Title: Cricetulus griseus I79_018237 (F-box-like/WD repeat-containing protein TBL1X) [G3I461]

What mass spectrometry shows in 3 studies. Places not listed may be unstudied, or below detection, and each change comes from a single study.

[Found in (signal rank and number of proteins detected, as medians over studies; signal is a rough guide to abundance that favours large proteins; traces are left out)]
CHO-K1 cells	no. 1300 of 4400 (3 studies, 850 to 3000)
CHO-K1GS cells	no. 2000 of 4700 (1 study)

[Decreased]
non-antibody-producing CHO-K1GS cells grown in shake-flask culture | stationary phase (168 h) vs exponential growth phase (96 h) | 1.8-fold (n=4)